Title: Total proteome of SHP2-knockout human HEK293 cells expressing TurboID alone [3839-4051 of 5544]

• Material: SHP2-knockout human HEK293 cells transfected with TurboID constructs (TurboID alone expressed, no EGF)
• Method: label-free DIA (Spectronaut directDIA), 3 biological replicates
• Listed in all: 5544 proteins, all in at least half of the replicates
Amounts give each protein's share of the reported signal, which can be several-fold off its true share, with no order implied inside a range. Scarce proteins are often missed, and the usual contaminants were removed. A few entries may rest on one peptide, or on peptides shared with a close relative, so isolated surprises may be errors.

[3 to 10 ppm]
Gene name	Name
ABLIM1	Actin-binding LIM protein 1
ACAD8	Isobutyryl-CoA dehydrogenase, mitochondrial
ACAP2	Arf-GAP with coiled-coil, ANK repeat and PH domain-containing protein 2
AGO1	Protein argonaute-1
ANLN	Anillin
ARHGAP35	Rho GTPase-activating protein 35
ARHGEF16	Rho guanine nucleotide exchange factor 16
BCAM	Basal cell adhesion molecule
BCOR	BCL-6 corepressor
C15orf39	Uncharacterized protein C15orf39
C18orf21	UPF0711 protein C18orf21
CAMSAP1	Calmodulin-regulated spectrin-associated protein 1
CBX2	Chromobox protein homolog 2
CCNT1	Cyclin-T1
CDK7	Cyclin-dependent kinase 7
CDKN1A	Cyclin-dependent kinase inhibitor 1
CDYL	Chromodomain Y-like protein
CENPF	Centromere protein F
CHD8	Chromodomain-helicase-DNA-binding protein 8
CHRAC1	Chromatin accessibility complex protein 1
COA5	Cytochrome c oxidase assembly factor 5
COMMD1	COMM domain-containing protein 1
COQ8B	Atypical kinase COQ8B, mitochondrial
CRIPT	Cysteine-rich PDZ-binding protein
CUL4A	Cullin-4A
CXXC1	CXXC-type zinc finger protein 1
DAB2IP/RASAL2	Disabled homolog 2-interacting protein
DAGLB	Diacylglycerol lipase-beta
DCTD	Deoxycytidylate deaminase
DCTN6	Dynactin subunit 6
DNAJC17	DnaJ homolog subfamily C member 17
DSCC1	Sister chromatid cohesion protein DCC1
EHBP1	EH domain-binding protein 1
ESCO2	N-acetyltransferase ESCO2
FAM114A1	Protein NOXP20
FAM20B	Glycosaminoglycan xylosylkinase
FAM210B	Protein FAM210B, mitochondrial
FAM83B	Protein FAM83B
FCGRT	IgG receptor FcRn large subunit p51
FCHO2	F-BAR domain only protein 2
FOXO3	Forkhead box protein O3
GBF1	Golgi-specific brefeldin A-resistance guanine nucleotide exchange factor 1
GGPS1	Geranylgeranyl pyrophosphate synthase
GGT7	Glutathione hydrolase 7
GOLT1B	Vesicle transport protein GOT1B
HELZ	Probable helicase with zinc finger domain
JPH1	Junctophilin-1
KIF1A	Kinesin-like protein KIF1A
KIF20B	Kinesin-like protein KIF20B
KLHL42	Kelch-like protein 42
KNTC1	Kinetochore-associated protein 1
LGMN	Legumain
MALT1	Mucosa-associated lymphoid tissue lymphoma translocation protein 1
MED25	Mediator of RNA polymerase II transcription subunit 25
MEMO1	Protein MEMO1
MLH1	DNA mismatch repair protein Mlh1
MRPL35	Large ribosomal subunit protein bL35m
MT-ND2	NADH-ubiquinone oxidoreductase chain 2
MT2A	Metallothionein-2
MTPN	Myotrophin
NCK1	SH2/SH3 adapter protein NCK1
NCOA6	Nuclear receptor coactivator 6
NLRX1	NLR family member X1
NRAS	GTPase NRas
NRF1	Nuclear respiratory factor 1
NUBPL	Iron-sulfur cluster transfer protein NUBPL
NUF2	Kinetochore protein Nuf2
OIP5	Protein Mis18-beta
OXSR1	Serine/threonine-protein kinase OSR1
PAPOLA	Poly(A) polymerase alpha
POLG	DNA polymerase subunit gamma-1
POU2F1	POU domain, class 2, transcription factor 1
PPP2R5E	Serine/threonine-protein phosphatase 2A 56 kDa regulatory subunit epsilon isoform
PPP4R1	Serine/threonine-protein phosphatase 4 regulatory subunit 1
PREPL	Prolyl endopeptidase-like
PROCR	Endothelial protein C receptor
PRPF39	Pre-mRNA-processing factor 39
PTPRA	Receptor-type tyrosine-protein phosphatase alpha
PUM2	Pumilio homolog 2
RAB3GAP1	Rab3 GTPase-activating protein catalytic subunit
RNF213	E3 ubiquitin-protein ligase RNF213
RNGTT	mRNA-capping enzyme
RPP40	Ribonuclease P protein subunit p40
RPUSD2	Pseudouridylate synthase RPUSD2
RPUSD3	Mitochondrial mRNA pseudouridine synthase RPUSD3
SCARF2	Scavenger receptor class F member 2
SCFD2	Sec1 family domain-containing protein 2
SEPTIN5	Septin-5
SETMAR	Histone-lysine N-methyltransferase SETMAR
SGF29	SAGA-associated factor 29
SIRT1	NAD-dependent protein deacetylase sirtuin-1
SLC25A19	Mitochondrial thiamine pyrophosphate carrier
SLC35A4	SLC35A4 upstream open reading frame protein
SLC35F2	Solute carrier family 35 member F2
SMAP2	Stromal membrane-associated protein 2
SMYD5	Protein-lysine N-trimethyltransferase SMYD5
SNX17	Sorting nexin-17
STARD3NL	STARD3 N-terminal-like protein
STRIP1	Striatin-interacting protein 1
SUDS3	Sin3 histone deacetylase corepressor complex component SDS3
TIMM10	Mitochondrial import inner membrane translocase subunit Tim10
TLE5	TLE family member 5
TM2D3	TM2 domain-containing protein 3
TMEM115	Transmembrane protein 115
TMEM167A	Protein kish-A
TMEM223	Transmembrane protein 223
TOR1B	Torsin-1B
TPX2	Targeting protein for Xklp2
TRIM24	Transcription intermediary factor 1-alpha
TUBGCP5	Gamma-tubulin complex component 5
TUT4	Terminal uridylyltransferase 4
URB1	Nucleolar pre-ribosomal-associated protein 1
USP28	Ubiquitin carboxyl-terminal hydrolase 28
VANGL2	Vang-like protein 2
VPS26C	Vacuolar protein sorting-associated protein 26C
VPS51	Vacuolar protein sorting-associated protein 51 homolog
WASH3P/WASH2P	Putative WAS protein family homolog 3
WDR4	tRNA (guanine-N(7)-)-methyltransferase non-catalytic subunit WDR4
WRNIP1	ATPase WRNIP1
ZGPAT	Zinc finger CCCH-type with G patch domain-containing protein
ZNF425	Zinc finger protein 425
ZNF609	Zinc finger protein 609
ZNF703	Zinc finger protein 703
ZNHIT2	Zinc finger HIT domain-containing protein 2

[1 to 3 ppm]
Symbol	Protein name
AGGF1	Angiogenic factor with G patch and FHA domains 1
ANKMY2	Ankyrin repeat and MYND domain-containing protein 2
APOE	Apolipoprotein E
ARHGAP29	Rho GTPase-activating protein 29
ARL2BP	ADP-ribosylation factor-like protein 2-binding protein
ARMCX2	Armadillo repeat-containing X-linked protein 2
ASAP2	Arf-GAP with SH3 domain, ANK repeat and PH domain-containing protein 2
ASF1A	Histone chaperone ASF1A
ATP11C	Phospholipid-transporting ATPase IG
ATP6AP2	Renin receptor
ATP9A	Probable phospholipid-transporting ATPase IIA
ATRX	Transcriptional regulator ATRX
BUD13	BUD13 homolog
C17orf75	Protein Njmu-R1
CACNA2D1	Voltage-dependent calcium channel subunit alpha-2/delta-1
CASP6	Caspase-6
CCDC137	Coiled-coil domain-containing protein 137
CEP55	Centrosomal protein of 55 kDa
CEPT1	Choline/ethanolaminephosphotransferase 1
CHMP4A	Charged multivesicular body protein 4a
CHP1	Calcineurin B homologous protein 1
CLK3	Dual specificity protein kinase CLK3
DDX49	Probable ATP-dependent RNA helicase DDX49
EIF1B	Eukaryotic translation initiation factor 1b
ELL	RNA polymerase II elongation factor ELL
ENPP1	Ectonucleotide pyrophosphatase/phosphodiesterase family member 1
ENPP4	Bis(5'-adenosyl)-triphosphatase ENPP4
ENTR1	Endosome-associated-trafficking regulator 1
ERO1B	ERO1-like protein beta
EXOC2	Exocyst complex component 2
EXOC3	Exocyst complex component 3
EXOC5	Exocyst complex component 5
FBLIM1	Filamin-binding LIM protein 1
FLAD1	FAD synthase
FNBP1L	Formin-binding protein 1-like
GPT2	Alanine aminotransferase 2
GSE1	Genetic suppressor element 1
GXYLT1	Glucoside xylosyltransferase 1
HMGCS1	Hydroxymethylglutaryl-CoA synthase, cytoplasmic
IGFBP7	Insulin-like growth factor-binding protein 7
INTS11	Integrator complex subunit 11
ITGAV	Integrin alpha-V
KIF3A	Kinesin-like protein KIF3A
KMT2D	Histone-lysine N-methyltransferase 2D
KNOP1	Lysine-rich nucleolar protein 1
KTI12	Protein KTI12 homolog
MAP4K5	Mitogen-activated protein kinase kinase kinase kinase 5
MFSD10	Major facilitator superfamily domain-containing protein 10
NCSTN	Nicastrin
NEDD8	Ubiquitin-like protein NEDD8
NFX1	Transcriptional repressor NF-X1
NHERF2	Na(+)/H(+) exchange regulatory cofactor NHE-RF2
NME7	Nucleoside diphosphate kinase homolog 7
NR2F1	COUP transcription factor 1
OTUD4	OTU domain-containing protein 4
PAXBP1	PAX3- and PAX7-binding protein 1
PGS1	CDP-diacylglycerol--glycerol-3-phosphate 3-phosphatidyltransferase, mitochondrial
PHF8	Histone lysine demethylase PHF8
PJA1	E3 ubiquitin-protein ligase Praja-1
PPIE	Peptidyl-prolyl cis-trans isomerase E
PPP1R21	Protein phosphatase 1 regulatory subunit 21
PTRH1	Peptidyl-tRNA hydrolase
RABGEF1	Rab5 GDP/GTP exchange factor
RABGGTB	Geranylgeranyl transferase type-2 subunit beta
RHOB	Rho-related GTP-binding protein RhoB
RPAP2	Putative RNA polymerase II subunit B1 CTD phosphatase RPAP2
SENP1	Sentrin-specific protease 1
SH2D4A	SH2 domain-containing protein 4A
SLC19A3	Thiamine transporter 2
SPG21	Maspardin
SSBP3	Single-stranded DNA-binding protein 3
STBD1	Starch-binding domain-containing protein 1
TAB2	TGF-beta-activated kinase 1 and MAP3K7-binding protein 2
TBCC	Tubulin-specific chaperone C
THEM4	Acyl-coenzyme A thioesterase THEM4
THG1L	Probable tRNA(His) guanylyltransferase
TMEM39B	Transmembrane protein 39B
UAP1L1	UDP-N-acetylhexosamine pyrophosphorylase-like protein 1
USE1	Vesicle transport protein USE1
USP36	Ubiquitin carboxyl-terminal hydrolase 36
VAMP4	Vesicle-associated membrane protein 4
VIRMA	Protein virilizer homolog
VPS33B	Vacuolar protein sorting-associated protein 33B
WASHC2A	WASH complex subunit 2A
WASHC4	WASH complex subunit 4
WDHD1	WD repeat and HMG-box DNA-binding protein 1
YIF1A	Protein YIF1A
ZC3H13	Zinc finger CCCH domain-containing protein 13
ZNF462	Zinc finger protein 462